Tb927.10.10590 – histone H2B, putative in Trypanosoma brucei

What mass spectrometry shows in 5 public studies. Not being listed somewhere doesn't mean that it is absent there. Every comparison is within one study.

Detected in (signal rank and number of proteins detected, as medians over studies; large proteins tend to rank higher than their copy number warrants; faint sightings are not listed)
  cultured cells	#10 of 3600 (3 studies, 8 to 18)
  bloodstream form	#48 of 3900 (1 study)

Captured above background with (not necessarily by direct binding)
  XRNA-mNeonGreen pull-down vs untagged wild-type cells, in mNeonGreen-trap pull-downs from cryomilled procyclic Trypanosoma brucei cells: 4.3-fold (n=4)